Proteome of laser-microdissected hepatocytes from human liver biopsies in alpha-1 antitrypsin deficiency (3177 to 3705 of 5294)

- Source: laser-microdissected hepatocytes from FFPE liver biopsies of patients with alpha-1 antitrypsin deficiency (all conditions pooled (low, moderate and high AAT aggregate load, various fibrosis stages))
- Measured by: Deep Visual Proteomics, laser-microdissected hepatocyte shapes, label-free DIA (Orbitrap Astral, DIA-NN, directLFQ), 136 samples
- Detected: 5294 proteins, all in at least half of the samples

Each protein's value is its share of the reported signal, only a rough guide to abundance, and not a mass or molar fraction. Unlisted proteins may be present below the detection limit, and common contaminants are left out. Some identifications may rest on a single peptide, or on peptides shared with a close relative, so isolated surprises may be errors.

Rank	Gene name	Abundance (ppm)
3177	CAPG	6.8
3178	FAM83H	6.8
3179	RIC8A	6.8
3180	CDCA7	6.8
3181	CAMK1D	6.8
3182	ILK	6.8
3183	MRPS17	6.8
3184	PCSK6	6.8
3185	AGPAT1	6.7
3186	CASP6	6.7
3187	NUP85	6.7
3188	AAAS	6.7
3189	TXN2	6.7
3190	FPGS	6.7
3191	MYO15A	6.7
3192	COPS5	6.7
3193	SERPINB2	6.7
3194	PPT1	6.7
3195	B4GALNT1	6.7
3196	SBF1	6.7
3197	ANXA3	6.7
3198	MTPAP	6.7
3199	DIS3L2	6.7
3200	NDUFAF5	6.7
3201	RCL1	6.7
3202	PAAF1	6.7
3203	INTS1	6.6
3204	SRCIN1	6.6
3205	PAM16	6.6
3206	MAPK3	6.6
3207	RPTOR	6.6
3208	COPS7A	6.6
3209	PTPN3	6.6
3210	NFIA	6.6
3211	PLCG2	6.6
3212	PARP10	6.6
3213	PTPRC	6.6
3214	DTD1	6.6
3215	LAMA2	6.6
3216	CREB1	6.6
3217	MAP2K4	6.6
3218	ERLEC1	6.6
3219	ARHGEF7	6.6
3220	GTPBP3	6.5
3221	SH3GL1	6.5
3222	C1RL	6.5
3223	RAB6D	6.5
3224	MCTS1	6.5
3225	REPS1	6.5
3226	TMEM167A	6.5
3227	DHX38	6.5
3228	EPDR1	6.5
3229	RPL19	6.5
3230	MTX1	6.5
3231	NELFE	6.5
3232	RABIF	6.5
3233	PGGT1B	6.5
3234	CYBRD1	6.5
3235	NUMB	6.5
3236	AS3MT	6.5
3237	PLPP6	6.5
3238	CSTF2T	6.5
3239	CDC16	6.5
3240	COPS3	6.4
3241	ANKRD20A8P	6.4
3242	CRTAP	6.4
3243	SERPINA10	6.4
3244	DHRSX	6.4
3245	OS9	6.4
3246	CPEB4	6.4
3247	PNKP	6.4
3248	FGD4	6.4
3249	ZFYVE19	6.4
3250	THOC6	6.4
3251	FKBP8	6.4
3252	MYORG	6.4
3253	MDP1	6.4
3254	RPL32	6.4
3255	SEPTIN10	6.4
3256	PRKCA	6.3
3257	UBXN1	6.3
3258	ALAS1	6.3
3259	RECQL	6.3
3260	MTA2	6.3
3261	AGBL2	6.3
3262	ITGAV	6.3
3263	MARCKS	6.3
3264	BAZ1B	6.3
3265	TRIR	6.3
3266	MIF	6.3
3267	MX2	6.3
3268	PRPF39	6.3
3269	AGFG2	6.3
3270	SMPD4	6.3
3271	UCHL3	6.3
3272	PYM1	6.3
3273	MANBA	6.3
3274	ARVCF	6.3
3275	DCN	6.2
3276	RTCA	6.2
3277	SHROOM1	6.2
3278	QTRT1	6.2
3279	PCBD2	6.2
3280	GYS1	6.2
3281	DMAC1	6.2
3282	AQR	6.2
3283	RIPK1	6.2
3284	DTX3L	6.2
3285	RPS19BP1	6.2
3286	TTC19	6.2
3287	GPX3	6.2
3288	TOMM22	6.2
3289	METTL26	6.2
3290	ILKAP	6.2
3291	SPAST	6.2
3292	HMG20A	6.2
3293	MST1	6.2
3294	CABYR	6.2
3295	SEPTIN8	6.2
3296	MRPS10	6.2
3297	ANK1	6.2
3298	EMC7	6.2
3299	THOC2	6.2
3300	IMPA2	6.1
3301	SNX27	6.1
3302	RB1CC1	6.1
3303	SAP18	6.1
3304	BCAP29	6.1
3305	OTULIN	6.1
3306	RALGAPB	6.1
3307	UBAC1	6.1
3308	ORMDL3/ORMDL1	6.1
3309	ERBIN	6.1
3310	LYPLA2	6.1
3311	FTSJ3	6.1
3312	DFFA	6.1
3313	MAPRE2	6.1
3314	RRAS	6.1
3315	TMTC3	6.1
3316	SF1	6.1
3317	COQ10B	6.1
3318	CTSH	6.1
3319	FNDC3A	6
3320	MAP3K20	6
3321	CEMIP2	6
3322	ALG10	6
3323	FAM98C	6
3324	GTPBP10	6
3325	RCC2	6
3326	GPAA1	6
3327	ACY3	6
3328	C11orf68	6
3329	RBBP9	6
3330	INTS4	6
3331	THY1	6
3332	TAP1	6
3333	DMRTA2	6
3334	ELAC2	6
3335	VTI1B	6
3336	SGTA	5.9
3337	SCAF4	5.9
3338	HLA-B	5.9
3339	TBCD	5.9
3340	TAOK3	5.9
3341	MRPS18B	5.9
3342	ZW10	5.9
3343	MOCS3	5.9
3344	MPRIP	5.9
3345	LCN2	5.9
3346	TCOF1	5.9
3347	PDZD11	5.9
3348	RRP1	5.9
3349	ADPGK	5.9
3350	ETFRF1	5.9
3351	PKD1	5.9
3352	PEX16	5.9
3353	HSPA14	5.9
3354	ABLIM3	5.8
3355	HARS2	5.8
3356	LDLR	5.8
3357	SMAD9	5.8
3358	PISD	5.8
3359	PDK1	5.8
3360	IGHA2	5.8
3361	GNPAT	5.8
3362	TRIOBP	5.8
3363	HSPBP1	5.8
3364	RABGAP1	5.8
3365	PELO	5.8
3366	CKB	5.8
3367	NUBPL	5.8
3368	C8B	5.8
3369	PIK3R4	5.8
3370	RFC4	5.7
3371	GALNS	5.7
3372	DHX16	5.7
3373	MTIF2	5.7
3374	LIPC	5.7
3375	RHOG	5.7
3376	LIPA	5.7
3377	CHST13	5.7
3378	TRNT1	5.7
3379	TRMT2A	5.7
3380	LGALSL	5.7
3381	PPP2R5E	5.7
3382	FBXL8	5.7
3383	MT-ND2	5.7
3384	BRIX1	5.7
3385	GPAT4	5.7
3386	AGPAT5	5.7
3387	LACTB2	5.7
3388	MRPL9	5.7
3389	IFI35	5.7
3390	FSAF1	5.7
3391	SUMF1	5.7
3392	SNX12	5.6
3393	PRTFDC1	5.6
3394	SLC3A2	5.6
3395	AFTPH	5.6
3396	PIK3C3	5.6
3397	THOC5	5.6
3398	ARL6IP1	5.6
3399	IFT25	5.6
3400	PRKAB1	5.6
3401	CFHR3	5.6
3402	STS	5.6
3403	HINT3	5.6
3404	EXOC1	5.6
3405	NUFIP2	5.6
3406	SOWAHC	5.6
3407	TBCEL	5.5
3408	CDC73	5.5
3409	C4BPB	5.5
3410	IGLV1-47	5.5
3411	UBXN6	5.5
3412	DOCK1	5.5
3413	CDK5	5.5
3414	LPIN2	5.5
3415	POGLUT2	5.5
3416	TOMM5	5.5
3417	PALLD	5.5
3418	POP1	5.5
3419	DMTN	5.5
3420	PLOD1	5.5
3421	SDR39U1	5.5
3422	VPS16	5.5
3423	TRANK1	5.5
3424	RAE1	5.5
3425	PDK4	5.5
3426	STAP2	5.5
3427	VNN1	5.5
3428	CIBAR2	5.5
3429	SETD3	5.4
3430	TRMT112	5.4
3431	TBC1D5	5.4
3432	GDI1	5.4
3433	CSNK1A1	5.4
3434	TSR1	5.4
3435	MCM6	5.4
3436	CDK2	5.4
3437	TIPRL	5.4
3438	XPC	5.4
3439	NGLY1	5.4
3440	WARS2	5.4
3441	NAE1	5.4
3442	GTF2B	5.4
3443	DHX37	5.4
3444	TMEM143	5.4
3445	BTF3	5.4
3446	H1-1	5.4
3447	LRRC36	5.4
3448	FCGR3A	5.4
3449	PAF1	5.4
3450	MRPL3	5.4
3451	FAM169A	5.4
3452	C7	5.4
3453	ITGB3	5.4
3454	GNL3	5.4
3455	QRFP	5.4
3456	STAB2	5.4
3457	S100A11	5.3
3458	MGAT2	5.3
3459	GOSR1	5.3
3460	CORO1C	5.3
3461	LRRC41	5.3
3462	VPS26C	5.3
3463	DNAH11	5.3
3464	SEPTIN14	5.3
3465	APOOL	5.3
3466	NEDD4L	5.3
3467	EPS15L1	5.3
3468	VPS11	5.3
3469	BAG2	5.3
3470	WDR81	5.3
3471	WFS1	5.3
3472	ACTL6A	5.3
3473	BRAT1	5.3
3474	SKIC8	5.3
3475	ITGB5	5.2
3476	HNRNPUL1	5.2
3477	NDUFAF4	5.2
3478	SPG21	5.2
3479	NDRG1	5.2
3480	OGT	5.2
3481	ATF4	5.2
3482	MFN2	5.2
3483	UCKL1	5.2
3484	INPP5K	5.2
3485	CADM1	5.2
3486	RNF170	5.2
3487	TMEM97	5.2
3488	SPNS1	5.2
3489	DCPS	5.2
3490	SETD1A	5.2
3491	STRN	5.2
3492	SMIM20	5.2
3493	PKP3	5.1
3494	VSNL1	5.1
3495	CHD9	5.1
3496	CDH24	5.1
3497	EIF2B1	5.1
3498	CYP1A1	5.1
3499	GPKOW	5.1
3500	ABHD15	5.1
3501	PES1	5.1
3502	GET4	5.1
3503	GEMIN5	5.1
3504	PDLIM7	5.1
3505	STK16	5.1
3506	DOCK7	5.1
3507	PFDN1	5.1
3508	VAC14	5.1
3509	ANP32B	5.1
3510	RNF31	5.1
3511	NPC2	5.1
3512	DEPTOR	5.1
3513	NUDCD2	5.1
3514	VPS51	5.1
3515	RBCK1	5.1
3516	CYP39A1	5.1
3517	TCEA1	5
3518	STMN1	5
3519	VPS4A	5
3520	ACTC1	5
3521	CRELD1	5
3522	AHCYL1	5
3523	MYD88	5
3524	H2BC11/H2BC17/H2BC3/…	5
3525	RRP1B	5
3526	PRKRA	5
3527	SLC38A10	5
3528	MRPL43	5
3529	CLEC3B	5
3530	MED23	5
3531	CIP2A	5
3532	CYP7B1	5
3533	GRSF1	5
3534	WDR11	5
3535	NFKB2	5
3536	TRIM33	4.9
3537	SCRN3	4.9
3538	B3GAT3	4.9
3539	LMF1	4.9
3540	MRPL48	4.9
3541	RNF14	4.9
3542	PRPF3	4.9
3543	CTPS1	4.9
3544	CAPN7	4.9
3545	CPM	4.9
3546	SLC25A22	4.9
3547	SFXN3	4.9
3548	RRP9	4.9
3549	NMI	4.9
3550	TRA2B	4.8
3551	PRR4	4.8
3552	TRAPPC11	4.8
3553	UTP14A	4.8
3554	PPME1	4.8
3555	NAT1	4.8
3556	POGLUT3	4.8
3557	TBX22	4.8
3558	ZCCHC8	4.8
3559	IGSF10	4.8
3560	SQLE	4.8
3561	TOR1B	4.8
3562	RPP25L	4.8
3563	BZW2	4.8
3564	KLKB1	4.8
3565	BPGM	4.8
3566	MRPL20	4.8
3567	PEX10	4.8
3568	DNAJC17	4.8
3569	ZPR1	4.8
3570	PCNP	4.8
3571	NDUFAF1	4.8
3572	OLFML1	4.8
3573	IGHV3-49	4.8
3574	DCAF5	4.7
3575	XRN1	4.7
3576	OXLD1	4.7
3577	GTF2F1	4.7
3578	BCHE	4.7
3579	WIPF2	4.7
3580	MRPS16	4.7
3581	CNPY3	4.7
3582	SEPTIN4	4.7
3583	LSM2	4.7
3584	LANCL2	4.7
3585	ANO1	4.7
3586	EMC8	4.7
3587	EFL1	4.7
3588	PPFIA1	4.7
3589	CAMK2G	4.7
3590	FBXO39	4.7
3591	FAM98A	4.6
3592	ATG16L1	4.6
3593	ELOB	4.6
3594	NUDT12	4.6
3595	RRM2B	4.6
3596	MRPL10	4.6
3597	MYOF	4.6
3598	COG1	4.6
3599	COG8	4.6
3600	SCAMP3	4.6
3601	FTO	4.6
3602	HDX	4.6
3603	EDF1	4.6
3604	GPC6	4.6
3605	ECSIT	4.6
3606	DAP	4.6
3607	SOWAHB	4.6
3608	ARPIN	4.6
3609	MCUR1	4.6
3610	FBXO4	4.6
3611	PAPSS1	4.6
3612	ABRAXAS2	4.6
3613	CAPN5	4.6
3614	RBM6	4.6
3615	ELOA	4.5
3616	GBA2	4.5
3617	PRUNE1	4.5
3618	TNFAIP2	4.5
3619	CHI3L1	4.5
3620	TP53RK	4.5
3621	IDUA	4.5
3622	ENY2	4.5
3623	PPM1B	4.5
3624	TMEM123	4.5
3625	UGT2A2	4.5
3626	CDC34	4.5
3627	TUBE1	4.5
3628	ISG15	4.5
3629	TCEA3	4.5
3630	AFG2A	4.5
3631	ATP2B2	4.5
3632	MLXIPL	4.5
3633	DDX54	4.5
3634	UBE4B	4.5
3635	CDK17	4.5
3636	LGALS1	4.5
3637	PAK6	4.5
3638	CDIPT	4.5
3639	DNAJC1	4.5
3640	PPRC1	4.5
3641	SMARCA1	4.5
3642	DENND10P1/DENND10	4.5
3643	CDC23	4.5
3644	PRAF2	4.5
3645	CDNF	4.5
3646	SRSF11	4.5
3647	NCK1	4.5
3648	CDHR5	4.5
3649	HEATR1	4.5
3650	MTMR10	4.4
3651	MDN1	4.4
3652	PLA2G2C	4.4
3653	ATXN2L	4.4
3654	GTF3C5	4.4
3655	EMC6	4.4
3656	PGP	4.4
3657	DNAJC9	4.4
3658	RRP8	4.4
3659	MARCKSL1	4.4
3660	TEX10	4.4
3661	IRF9	4.4
3662	QNG1	4.4
3663	STK38	4.4
3664	GAK	4.4
3665	EIF3M	4.4
3666	RAP2B	4.4
3667	ARMC8	4.4
3668	OSBPL11	4.4
3669	C1QC	4.4
3670	MX1	4.4
3671	KANK3	4.4
3672	SELENOT	4.4
3673	CMTR1	4.4
3674	C8A	4.4
3675	MT-ND5	4.4
3676	BASP1	4.4
3677	NDUFV3	4.4
3678	COQ10A	4.3
3679	ADPRS	4.3
3680	WASH3P/WASH2P	4.3
3681	RIOX2	4.3
3682	MOB1A	4.3
3683	CISD1	4.3
3684	TRAPPC8	4.3
3685	VTA1	4.3
3686	DHRS3	4.3
3687	FXYD1	4.3
3688	VCPIP1	4.3
3689	HMCES	4.3
3690	HIKESHI	4.3
3691	OLFM4	4.3
3692	FHL1	4.3
3693	MAN1B1	4.3
3694	RRAGD	4.3
3695	RAB43	4.3
3696	CCDC6	4.3
3697	XPNPEP2	4.3
3698	STARD5	4.3
3699	RALGAPA2	4.3
3700	HGH1	4.3
3701	MRPS35	4.3
3702	CCDC43	4.3
3703	HNF1A	4.3
3704	SMCHD1	4.3
3705	EIF4G3	4.3